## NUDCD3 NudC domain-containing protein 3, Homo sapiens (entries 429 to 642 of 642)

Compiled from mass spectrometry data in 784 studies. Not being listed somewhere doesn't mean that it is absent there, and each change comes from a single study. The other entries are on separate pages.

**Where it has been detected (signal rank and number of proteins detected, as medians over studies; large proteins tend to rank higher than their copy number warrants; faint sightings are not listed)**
* PLB-985 cells | rank 3400 of 5900 (1 study)
* umbilical vein endothelial cells | rank 3400 of 5900 (3 studies, 2700 to 3400)
* Caco-2 cells | rank 3600 of 6800 (3 studies, 2300 to 3700)
* right atrium | rank 3200 of 5200 (2 studies)
* OV231 cells | rank 3800 of 7200 (1 study)
* cultured cancer cells | rank 4000 of 8300 (1 study)
* PNT1A cells | rank 3300 of 5300 (1 study)
* metastatic pancreatic ductal adenocarcinoma tumor | rank 3700 of 7000 (1 study)
* pancreatic neuroendocrine neoplasm | rank 3700 of 7000 (1 study)
* HPAF-II cells | rank 3100 of 4900 (1 study)
* A549 cells (Homo sapiens with Human adenovirus C serotype 5) | rank 3400 of 5600 (1 study)
* colorectal tumor | rank 4500 of 10000 (1 study)
* T2 cells | rank 3100 of 4700 (1 study)
* esophagus | rank 3500 of 5900 (2 studies, 3000 to 3900)
* liver spheroids | rank 3500 of 5900 (1 study)
* thoracic aorta | rank 3700 of 6800 (1 study)
* MDA-MB-231-LM2 cells | rank 3400 of 5600 (1 study)
* interventricular septum | rank 3400 of 5400 (1 study)
* AML cells | rank 3600 of 6300 (2 studies, 3500 to 3700)
* PSN1 cells | rank 4300 of 8900 (1 study)
* organotypic epidermis | rank 3800 of 6700 (1 study)
* valve interstitial cells | rank 4000 of 7600 (1 study)
* CD8+ CAR-T cells | rank 3700 of 6400 (1 study)
* KYSE-270 cells | rank 4200 of 8300 (1 study)
* intestinal epithelial cell monolayers | rank 3500 of 5500 (1 study)
* jejunal enteroids | rank 3800 of 6700 (1 study)
* A549-ACE2 cells (Homo sapiens with Severe acute respiratory syndrome-related coronavirus) | rank 3500 of 5700 (1 study)
* LS174T cells | rank 3600 of 6000 (1 study)
* SK-MEL-2 cells | rank 3800 of 6600 (1 study)
* NIH:OVCAR-3 cells | rank 3300 of 4900 (1 study)
* colon goblet cells | rank 3900 of 6800 (1 study)
* KM12SM cells | rank 3900 of 6700 (1 study)
* kidney cortex | rank 3800 of 6200 (1 study)
* JHOC-5 cells | rank 3400 of 5100 (1 study)
* iPSC-derived cardiomyocytes | rank 3900 of 6500 (3 studies, 2000 to 4100)
* TIG-3 cells | rank 4000 of 6700 (1 study)
* Burkitt lymphoma tumor | rank 3400 of 4900 (1 study)
* naive T cells | rank 3600 of 5400 (1 study)
* breast | rank 3800 of 5900 (1 study)
* OVCAR-3 cells | rank 4600 of 8700 (2 studies, 4300 to 4900)
* SK-N-BE(2) cells (Homo sapiens with Human alphaherpesvirus 3) | rank 3700 of 5600 (1 study)
* T-ALL cells | rank 4300 of 7500 (1 study)
* microglia | rank 4300 of 7200 (1 study)
* lung tumor | rank 4100 of 6800 (2 studies, 3900 to 4400)
* memory T cells | rank 3700 of 5500 (1 study)
* UT-7 cells | rank 3900 of 5900 (1 study)
* choroid plexus organoids | rank 4000 of 6300 (1 study)
* H441 cells | rank 4400 of 7700 (2 studies, 4100 to 4800)
* CD34+ hematopoietic stem/progenitor cells | rank 4200 of 7000 (1 study)
* QBI-293 cells | rank 4300 of 7000 (1 study)
* RS4;11 cells | rank 3900 of 5800 (1 study)
* iPSC-derived cardiac cells | rank 4300 of 6800 (1 study)
* intestinal organoid monolayers (Homo sapiens with microbial community) | rank 4100 of 6300 (1 study)
* tumor pericytes | rank 3900 of 5600 (1 study)
* iPSC-derived microglia | rank 4200 of 6500 (1 study)
* colorectal adenoma | rank 4200 of 6300 (2 studies, 3600 to 4800)
* cultured breast cell line | rank 4400 of 6900 (1 study)
* iPSC-derived macrophages | rank 4500 of 7200 (2 studies, 3500 to 5600)
* kidney tubulointerstitium | rank 4400 of 6800 (1 study)
* MEG-01 cells | rank 4600 of 7300 (2 studies, 4500 to 4700)
* enteroids | rank 4300 of 6300 (1 study)
* exocrine pancreas | rank 4600 of 6700 (1 study)
* liver sinusoidal endothelial cells | rank 4600 of 6800 (1 study)
* fibroblasts (Homo sapiens with Human betaherpesvirus 5) | rank 4700 of 6900 (1 study)
* SU.86.86 cells | rank 5100 of 7900 (1 study)

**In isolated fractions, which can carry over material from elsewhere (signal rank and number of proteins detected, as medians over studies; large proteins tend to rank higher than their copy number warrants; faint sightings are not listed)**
* SHEP21N cells, membranes | rank 220 of 3200 (1 study)
* P493-6 cells, membranes | rank 420 of 2700 (1 study)
* brain white matter, myelin | rank 1000 of 4600 (1 study)
* fibroblasts, cytosol (Homo sapiens with Murine respirovirus) | rank 1200 of 5900 (1 study)
* fibroblasts, cytosol | rank 1300 of 6100 (1 study)
* HBEC34-KT cells, culture medium | rank 1300 of 5000 (1 study)

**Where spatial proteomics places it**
* cytosol | U2OS cells, Flp-In 293 cells, HEK293 cells, SGBS adipocytes, SGBS preadipocytes, iNeurons, CFBE41o- cells, A549 cells

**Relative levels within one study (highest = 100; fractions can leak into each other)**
* autonomic ganglia cancer cell lines 100, pleura cancer cell lines 70, central nervous system cancer cell lines 68, kidney cancer cell lines 68, down to liver cancer cell lines 40
* HCC1187 cells 100, SK-BR-3 cells 73, HCC70 cells 67, BT-549 cells 59, down to LCC2 cells 45
* T47D cells 100, MDA-MB-157 cells 90, HCC1419 cells 74, HCC1143 cells 63, down to SUM149PT cells 47
* BT-549 cells 100, MDA-MB-468 cells 93, MDA-MB-231 cells 91, SUM185PE cells 73, down to HCC2157 cells 56
* U-937 cells 100, PL-21 cells 79, NB4 cells 76, ML-2 cells 74, down to RS4;11 cells 20
* COR-L24 cells 100, TT cells 70, KYSE-270 cells 32, SU.86.86 cells 14
* SK-N-AS cells 100, CAL-33 cells 75, HEK293T cells 31, Jurkat cells 25
* RPE1 cells 100, U2OS cells 72, HCT116 cells 63, HEK293T cells 55
* Hep3B cells 100, PH5CH hepatocytes 94, SNU-387 cells 92, HuH-6 cells 68, down to PLC/PRF/5 cells 17
* NCI-H2030 cells 100, NCI-H1975 cells 97, BLM cells 83, A431 cells 75, down to Jurkat cells 32
* Panc 10.05 cells 100, MIA PaCa-2 cells 72, PANC-1 cells 64, SW1990 cells 57, down to AsPC-1 cells 18
* Hep3B cells 100, PH5CH cells 94, SNU-387 cells 92, PH5CH-LTm cells 76, down to PLC/PRF/5 cells 17
* NCI-H1975 cells culture medium 100, NCI-H23 cells culture medium 58, NCI-H1437 cells culture medium 48
* NLF cells 100, SH-SY5Y cells 65, NBL-S cells 49
* fractions of neural stem cells: cytosol 100, whole 85, nucleus 29

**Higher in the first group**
* 22Rv1 prostate cancer cells vs benign RWPE-1 cells, both in MEM — human 22Rv1 prostate cancer cells vs human RWPE-1 benign prostate epithelial cells — 2.7-fold (n=3)
* EBV infection (4 days) vs uninfected — primary B cells isolated from human peripheral blood and cultured — 1.7-fold (n=3)
* EBV infection (7 days) vs uninfected — primary B cells isolated from human peripheral blood and cultured — 1.7-fold (n=3)
* EBV infection (14 days) vs uninfected — primary B cells isolated from human peripheral blood and cultured — 1.6-fold (n=3)
* EBV infection (28 days) vs uninfected — primary B cells isolated from human peripheral blood and cultured — 1.6-fold (n=3)
* BT-549 triple-negative breast cancer cells vs non-tumorigenic MCF-10A cells — human BT-549 breast cancer cells vs human MCF-10A breast epithelial cells — 1.7-fold (n=9)
* SARS-CoV-2 infection (24 h) vs mock — human Calu-3 cells — 1.5-fold (n=3)
* STBD1 siRNA knockdown vs control siRNA — human clear cell renal cell carcinoma (ccRCC) cell line cells — 1.7-fold (n=3)
* 96 h after BCR stimulation vs before stimulation — primary chronic lymphocytic leukemia B cells from peripheral blood of patients, cultured ex vivo — 1.8-fold (n=6)
* cortical organoids (IDMA medium) vs undifferentiated iPSCs — 10-week cortical organoids differentiated from human induced pluripotent stem cells vs human induced pluripotent stem cells (UCLiOO017-A-1 line) — 2.5-fold (n=3)
* indisulam (24 h) vs DMSO — human HCT116 cells — 1.5-fold (n=6)
* ATP5MG-tFT vs ILE-Deg-tFT expression — human HEK293 Flp-In T-REx cells — 1.6-fold (n=4)
* chronic heat stress 39 °C for 4 days vs 37 °C, wild type — human HEK293T cells — 1.6-fold (n=3)
* chronic heat stress 39 °C for 4 days vs 37 °C, Hsp90α knockout — human HEK293T cells — 1.9-fold (n=3)
* chronic heat stress 39 °C for 4 days vs 37 °C, Hsp90β knockout — human HEK293T cells — 1.8-fold (n=3)
* SARS-CoV infection (48 h) vs mock — human Huh7 hepatoma cells — 1.4-fold (n=3)
* 9 days of differentiation vs undifferentiated iPSCs — human iPSC-derived NGN2-induced glial-free excitatory neurons (igNeurons) differentiated from iPSCs — 2.8-fold (n=3)
* day 40 neurons vs undifferentiated iPSCs — human iPSC-derived NGN2-induced glial-free excitatory neurons (igNeurons) differentiated from iPSCs — 4.6-fold (n=3)
* day 34 vs day 22 of differentiation — kidney organoids differentiated from human induced pluripotent stem cells — 1.8-fold (n=3)
* hepatocellular carcinoma tumor vs adjacent non-tumor tissue — liver tissue from patients with hepatocellular carcinoma — 2.4-fold (n=124)
* hepatocellular carcinoma tumor vs matched adjacent non-tumor tissue — liver tissue of hepatocellular carcinoma patients — 2.1-fold (n=8)
* LNCaP prostate cancer cells vs benign RWPE-1 cells, both in MEM — human LNCaP prostate cancer cells vs human RWPE-1 benign prostate epithelial cells — 1.8-fold (n=3)
* MDA-MB-231 triple-negative breast cancer cells vs non-tumorigenic MCF-10A cells — human MDA-MB-231 breast cancer cells vs human MCF-10A breast epithelial cells — 1.6-fold (n=9)
* Plasmax vs DMEM culture medium — human MDA-MB-231BR breast cancer cells — quantified only in Plasmax (n=3)
* PC3 prostate cancer cells vs benign RWPE-1 cells, both in MEM — human PC3 prostate cancer cells vs human RWPE-1 benign prostate epithelial cells — 4-fold (n=3)
* STAU1 knockdown vs control — human RD embryonal rhabdomyosarcoma cells — 3.4-fold (n=3)
* 48 h after enzymatic dissociation vs undissociated monolayer — human induced pluripotent stem cell-derived retinal pigment epithelium monolayers — 1.4-fold (n=3)
* MZ1-resistant vs parental — human SUM159 breast cancer cells — 1.7-fold (n=4)
* TNF plus cycloheximide (24 h) vs before treatment — culture supernatant of human THP-1 cells — 2.1-fold (n=4)

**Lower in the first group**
* 6 Gy irradiation (48 h) vs untreated, in PBRM1 knockout cells — human 1BR3-hTERT immortalized fibroblasts — 1.3-fold (n=2)
* doxycycline-induced EWSR1-FLI1 knockdown vs untreated — human A673 Ewing sarcoma cells with doxycycline-inducible EWSR1-FLI1 shRNA — 1.5-fold (n=3)
* interferon gamma (600 ng/ml, 48 h) vs DMSO vehicle control — colorectal cancer patient-derived organoid cells expanded in culture — 1.5-fold (n=3)
* FBL knockdown vs scrambled control, 96 h — cultured human cells — 1.3-fold (n=3)
* 120 days of differentiation vs undifferentiated stem cells — human neocortex-derived neuroepithelial stem cell cultures — 1.6-fold (n=2)
* Alzheimer's disease (Braak 4-6) vs non-demented controls (Braak 0-3) — frontal cortex tissue homogenates from human donors — 1.8-fold (n=30)
* cerebral amyloid angiopathy vs non-demented controls (Braak 0-3) — frontal cortex tissue homogenates from human donors — 1.7-fold (n=5)
* YRDC knockdown vs control knockdown, both in high threonine medium — human GSC456 glioblastoma stem cells — 1.3-fold (n=4)
* cPDS vs untreated — human HEK293T cells — 1.6-fold (n=5)
* HCMV infection (72 h) vs mock, in ZAP knockout cells — human HFF-1 foreskin fibroblasts — 2.3-fold (n=4)
* vaccinia virus 12 h vs 18 h mock — human HFFF-TERT fibroblasts — 1.3-fold (n=3)
* vaccinia virus 18 h vs 18 h mock — human HFFF-TERT fibroblasts — 1.4-fold (n=3)
* MVA infection (18 h) vs mock-infected — human HFFF-TERT telomerase-immortalised foreskin fibroblasts — 1.4-fold (n=2)
* MVA infection with cytosine arabinoside (18 h) vs mock-infected — human HFFF-TERT telomerase-immortalised foreskin fibroblasts — 1.6-fold (n=2)
* narciclasine (24 h) vs DMSO — human HMC3 microglial cells — 1.8-fold (n=3)
* miR-940 overexpression vs control pre-miR transfection — human HT-1080 fibrosarcoma cells — 15-fold (n=4)
* day 7 vs day 0 of differentiation — human imBMEP-A immortalized bone marrow erythroid progenitor cells — 5.1-fold (n=8)
* day 7 of neuronal differentiation vs undifferentiated iPSCs — human KOLF2.1J iPSCs differentiated into neurons in culture — 1.6-fold (n=5)
* H1N1 (MOI 5, 5 days) vs mock infection — human iPSC-derived (KOLF2.1J) neurons differentiated for 21 days — 1.8-fold (n=3)
* HSV-1 (MOI 0.1, 5 days) vs mock infection — human iPSC-derived (KOLF2.1J) neurons differentiated for 21 days — 1.6-fold (n=3)
* HSV-1 (MOI 1, 5 days) vs mock infection — human iPSC-derived (KOLF2.1J) neurons differentiated for 21 days — 1.5-fold (n=3)
* day 7 of differentiation vs day 0 iPSCs — human Ff-I01 iPSCs differentiated into hepatocyte-like cells in 2D culture — 1.8-fold (n=3)
* day 9 of differentiation vs day 0 iPSCs — human Ff-I01 iPSCs differentiated into hepatocyte-like cells in 2D culture — 1.6-fold (n=3)
* day 11 of differentiation vs day 0 iPSCs — human Ff-I01 iPSCs differentiated into hepatocyte-like cells in 2D culture — 1.8-fold (n=3)
* day 13 of differentiation vs day 0 iPSCs — human Ff-I01 iPSCs differentiated into hepatocyte-like cells in 2D culture — 2.1-fold (n=3); this study has 2 more such comparisons
* apical-out suspension culture vs Matrigel culture, both in differentiation medium for 6 days — human jejunal enteroids derived from adult stem cells — 5-fold (n=4)
* PMA vs untreated, in SNORD91A-inactivated cells — human K562 cells with SNORD91A gene inactivated — 1.6-fold (n=4)
* differentiation day 1 (24 h) vs proliferating myoblasts (day -1) — immortalized human KM155C25 skeletal muscle satellite cells — 1.6-fold (n=3)
* differentiation day 2 (48 h) vs proliferating myoblasts (day -1) — immortalized human KM155C25 skeletal muscle satellite cells — 1.4-fold (n=3)
* doxycycline-induced expanded PABPN1 (Ala16) vs vehicle — cytosolic fraction of human MB135 myoblasts with inducible PABPN1 Ala16 — 1.5-fold (n=3)
* tamoxifen-resistant (TAMR) vs parental, both serum-starved and unstimulated — human MCF7 breast cancer cells — 1.6-fold (n=3)
* 100 nM crenolanib vs DMSO control — human MOLM-14 acute myeloid leukemia cells — 1.6-fold (n=3)
* crenolanib plus HPI-1 combination vs DMSO control — human MOLM-14 acute myeloid leukemia cells — 1.3-fold (n=3)
* ALKAL2 with lorlatinib vs ALKAL2 alone, 24 h — human NB1 neuroblastoma cells — 1.5-fold (n=2)
* day 59 duct-like organoids vs day 13 pancreatic progenitors — pancreatic cells differentiated in vitro from human embryonic stem cell line HUES8 — 1.4-fold (n=3)
* 5 uM brequinar (24 h) vs DMSO — human PaTu-8902 pancreatic cancer cells — 1.4-fold (n=3)
* 500 nM brequinar (7 days) vs DMSO — human PaTu-8902 pancreatic cancer cells — 2.8-fold (n=3)
* 5 uM brequinar (7 days) vs DMSO — human PaTu-8902 pancreatic cancer cells — 4.3-fold (n=3)
* 5 uM brequinar (24 h) vs DMSO — human PaTu-8988T pancreatic cancer cells — 1.7-fold (n=3)
* fragile X syndrome vs control — neurons differentiated from human pluripotent stem cells — 1.6-fold (n=4)
* day 3 vs day 0 of neuronal induction, 2D culture — human ReNcell neural stem cells differentiated into neurons — 1.3-fold (n=2)
* day 8 vs day 0 of neuronal induction, 3D culture — human ReNcell neural stem cells differentiated into neurons — 1.4-fold (n=2)
* day 18 vs day 0 of neuronal induction, 3D culture — human ReNcell neural stem cells differentiated into neurons — 1.5-fold (n=2)
* 10 µM TBBPA vs DMSO (8 days) — in vitro differentiated human SGBS adipocytes — 1.9-fold (n=4)
* retinoic acid in 10% FBS for 6 days vs undifferentiated — human SH-SY5Y neuroblastoma cells — 1.6-fold (n=3)
* SW620 vs SW480 cells — human SW620 colorectal adenocarcinoma cells vs human SW480 colorectal adenocarcinoma cells — 1.7-fold (n=3)
* MVA infection (12 h) vs mock-infected (12 h) — PMA-differentiated human THP-1 macrophages — 1.6-fold (n=2)
* MVA infection with cytosine arabinoside (12 h) vs mock-infected (12 h) — PMA-differentiated human THP-1 macrophages — 1.6-fold (n=2)
* heat-inactivated MVA (12 h) vs mock-infected (12 h) — PMA-differentiated human THP-1 macrophages — 1.3-fold (n=2)
* PMA-differentiated M0 macrophages vs undifferentiated THP-1 monocytes — PMA-differentiated human THP-1 macrophages vs human THP-1 cells — 2.5-fold (n=3)
* DON plus prostratin vs untreated — human U1 promonocytic cells latently infected with HIV-1 — 1.3-fold (n=3)
* 32 °C vs 37 °C in non-silencing control cells — human U-2 OS osteosarcoma cells — 1.6-fold (n=4)
* 32 °C vs 37 °C in CPSF6 knockdown cells — human U-2 OS osteosarcoma cells — 2.3-fold (n=4)
* TNF plus Smac mimetic plus IDN-6556 (7 h) vs untreated — culture supernatant of human U937 cells — 4.6-fold (n=4)
* DON vs untreated — human U937 promonocytic cells — 1.4-fold (n=3)
* DON plus prostratin vs untreated — human U937 promonocytic cells — 1.4-fold (n=3)
* TBXT-inhibiting DARPin D4 vs control DARPin E3_5, both with IGFBP3 knockout — human UM-Chor1 chordoma cells expressing Cas9 — 1.5-fold (n=3)
* reconditioning with whole blood vs decellularized — tissue-engineered human veins — 1.5-fold (n=15)

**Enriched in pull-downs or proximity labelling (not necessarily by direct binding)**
* StcE E447D pull-down vs unenriched lysate — StcE E447D mucin pull-downs from human Capan-2 pancreatic cancer cell lysate vs human Capan-2 pancreatic cancer cell lysate — 15-fold (n=3)
* ATP5A pull-down vs mitochondrial-targeted control, empty vector, DMSO — streptavidin pull-downs of mitochondrial fractions from human cultured cells expressing TurboID (BF) fusions — quantified only in ATP5A empty DMSO (n=3)
* BirA*-GR pull-down vs BirA* alone, both vehicle-treated — BioID streptavidin pull-downs of BirA*-GR from human Flp-In T-REx 293 cells vs streptavidin pull-downs of BirA* control from human Flp-In T-REx 293 cells — 4.4-fold (n=2)
* PIH1D1 BioID vs EGFP BioID, with FBS — streptavidin pull-downs of BioID-labelled proteins from human Flp-In T-REx 293 cells — 3.3-fold (n=3)
* PIH1D1 BioID vs EGFP BioID, starvation — streptavidin pull-downs of BioID-labelled proteins from human Flp-In T-REx 293 cells — 3.2-fold (n=3)
* METTL3-BirA* (C-terminal) pull-down vs BirA* alone — streptavidin BioID pull-downs from human HEK293 T-REx Flp-In cells — 3.8-fold (n=4)
* METTL3-BirA* (C-terminal) pull-down vs NLS-BirA* — streptavidin BioID pull-downs from human HEK293 T-REx Flp-In cells — 25-fold (n=4)
* BirA*Flag-tLT330 pull-down vs BirA*Flag alone — streptavidin pull-downs from human HEK293 cells — 7.6-fold (n=3)
* HA-miniTurboID-DPP9 pull-down vs DPP9 knockout cells without bait — streptavidin pull-downs of biotinylated proteins from human HEK293 DPP9 knockout Flp-In T-REx cells — quantified only in mTB-DPP9 bait (n=3)
* HA-miniTurboID-DPP9 S730A pull-down vs cells without bait, both with thapsigargin — streptavidin pull-downs of biotinylated proteins from human HEK293 DPP9 knockout Flp-In T-REx cells — quantified only in mTB-DPP9 S730A bait (n=2)
* PSMC2-BirA* pull-down vs BirA* alone — streptavidin pull-downs from human HEK293T (Flp-In T-REx 293) cells with tetracycline-induced expression of the biotin ligase BirA*, grown with biotin — 6.2-fold (n=4)
* IRE1β-TurboID vs V5-TurboID control, both with tunicamycin — streptavidin pull-downs of biotinylated proteins from human HMC-1.2 mast cell leukemia cells expressing IRE1β-TurboID vs streptavidin pull-downs of biotinylated proteins from human HMC-1.2 mast cell leukemia cells expressing V5-TurboID — quantified only in IRE1b TM (n=3)
* UltraID-MALT1 wild type vs UltraID-P2A-MALT1 control — streptavidin pull-downs of biotin-labelled proteins from MALT1-knockout Jurkat cells reconstituted with UltraID constructs — quantified only in UltraID-MALT1 wt (n=3)
* UltraID-MALT1 R518A vs UltraID-P2A-MALT1 control — streptavidin pull-downs of biotin-labelled proteins from MALT1-knockout Jurkat cells reconstituted with UltraID constructs — quantified only in UltraID-MALT1 R518A (n=3)
* HA-NUDCD3 wild-type pull-down vs empty vector — anti-HA pull-downs from human MOLT4 cells transduced with empty vector or HA-tagged NUDCD3 — 3200-fold (n=3)
* HA-NUDCD3 G52D pull-down vs empty vector — anti-HA pull-downs from human MOLT4 cells transduced with empty vector or HA-tagged NUDCD3 — 1500-fold (n=2)
* STAT1-TurboID vs TurboID-GFP, no IFN-α2 — streptavidin pull-downs of biotinylated proteins from human MRC-5/hTERT lung fibroblasts expressing TurboID fusions — 25-fold (n=3)
* STAT1-TurboID vs TurboID-GFP, both with IFN-α2 for 20 min — streptavidin pull-downs of biotinylated proteins from human MRC-5/hTERT lung fibroblasts expressing TurboID fusions — 41-fold (n=3)
* GFP-WDR34 wild type pull-down vs GFP alone — GFP-Trap pull-downs from human RPE1 WDR34 knockout cells stably expressing GFP-tagged proteins — 4.2-fold (n=2)
* TurboID-Δ133p53α pull-down vs TurboID alone — streptavidin pull-downs from human U2OS Flp-In T-REx cells expressing TurboID fusions, induced with tetracycline for 24 h — quantified only in Δ133p53α (n=3)

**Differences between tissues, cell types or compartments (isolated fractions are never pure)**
* nucleus vs cytosol, resting cells — Homo sapiens CD4+ T cells — 3.3-fold lower (n=3)
* membrane/organelle fraction vs cytosol, resting cells — Homo sapiens CD4+ T cells — 2.5-fold lower (n=3)
* isolated cerebral vessels vs bulk cortical tissue — cortical brain tissue of healthy adult humans — 3.9-fold lower (n=4)
* foreskin fibroblasts vs H9 embryonic stem cells — Homo sapiens — 1.5-fold higher (n=3)
* foreskin fibroblasts vs HS980 embryonic stem cells — Homo sapiens — 1.5-fold higher (n=3)
* nuclear fraction vs cytoplasmic fraction — Homo sapiens HEK293F cells — 2.3-fold lower (n=4)
* microsomes vs cell lysate — human HEK293T cells expressing cleavable epitope-tagged SEC61b — 1.6-fold lower (n=3)
* HepG2 cells vs PH5CH hepatocytes — Homo sapiens — 3-fold lower (n=3)
* HLE cells vs PH5CH hepatocytes — Homo sapiens — 1.9-fold lower (n=3)
* nucleus vs whole cell input — human neural stem cells — 2.6-fold lower (n=4)
* nucleus vs cytosol — human neural stem cells — 3.3-fold lower (n=4)
* PC3 vs 22RV1 cells, both vehicle controls in full medium — Homo sapiens — 1.9-fold higher (n=2)
* extracellular vesicles vs whole cell lysate — Homo sapiens trophectoderm stem cells — 1.6-fold lower (n=6)

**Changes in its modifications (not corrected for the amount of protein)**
* S146 phosphorylation (Q8IVD9): 10% serum (10 min) vs untreated — human cardiac myocytes (HCM) in culture — 1.8-fold higher (n=4)
* S146 phosphorylation (Q8IVD9): MRTX1257 (24 h) vs DMSO — human MIA PaCa-2 pancreatic cancer cells — 1.7-fold higher (n=4)
* S146 phosphorylation (Q8IVD9): vvDD-IL2 vaccinia virus infection vs mock — human PANC-1 pancreatic carcinoma cells — 1.3-fold higher (n=4)
* S146 phosphorylation (Q8IVD9): okadaic acid vs untreated — human retinal pigment epithelial cells — 1.4-fold lower (n=3)
* S340 phosphorylation (Q8IVD9): 30 min anti-IgM stimulation vs unstimulated, both with DMSO solvent — human BL-2 Burkitt lymphoma cells — 2.2-fold lower (n=2)
* S355 phosphorylation (Q8IVD9): 10% serum (10 min) vs untreated — human cardiac myocytes (HCM) in culture — 3.8-fold higher (n=4)
* S355 phosphorylation (Q8IVD9): vvDD-IL2 vaccinia virus infection vs mock — human PANC-1 pancreatic carcinoma cells — 1.4-fold lower (n=4)